**CDH13 (Cadherin-13) in Bos taurus [Q3B7N0]**

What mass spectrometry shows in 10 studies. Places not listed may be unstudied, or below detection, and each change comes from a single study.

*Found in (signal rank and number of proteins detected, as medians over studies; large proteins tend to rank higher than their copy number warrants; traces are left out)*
• foodcrust: no. 110 of 230 (1 study)
• skeletal muscle: no. 370 of 940 (1 study)
• arcuate nucleus: no. 870 of 4300 (1 study)
• testis: no. 1100 of 4400 (1 study)
• myoblasts: no. 1400 of 4800 (1 study)
• cerebral cortex: no. 820 of 1200 (1 study)
• anterior pituitary: no. 1800 of 3800 (1 study)

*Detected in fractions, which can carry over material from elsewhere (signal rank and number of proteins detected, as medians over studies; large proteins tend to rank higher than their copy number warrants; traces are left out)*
• heart, mitochondria: no. 290 of 3500 (1 study)
• endometrium, decellularized extracellular matrix: no. 330 of 1900 (1 study)
• oviduct, decellularized extracellular matrix: no. 510 of 2500 (1 study)
• ovarian medulla, decellularized extracellular matrix: no. 550 of 2200 (1 study)

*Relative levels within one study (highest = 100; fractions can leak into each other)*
• endometrium decellularized extracellular matrix 100, ovarian medulla decellularized extracellular matrix 57, oviduct decellularized extracellular matrix 57, ovarian cortex decellularized extracellular matrix 9

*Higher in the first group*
• conventional differentiation medium vs undifferentiated myoblasts in myoblast medium — primary bovine myoblast lines derived from skeletal muscle and expanded in culture — 3× (n=2)

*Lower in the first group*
• heat inactivation after EV depletion vs no heat inactivation — small extracellular vesicles isolated by ultracentrifugation from foetal bovine serum — 3× (n=3)
• heat inactivation after EV depletion vs heat inactivation before EV depletion — small extracellular vesicles isolated by ultracentrifugation from foetal bovine serum — 4.2× (n=3)

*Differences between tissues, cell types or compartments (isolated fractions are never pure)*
• ovarian cortex vs ovarian medulla — Bos taurus decellularized extracellular matrix — 4.8× lower (n=10)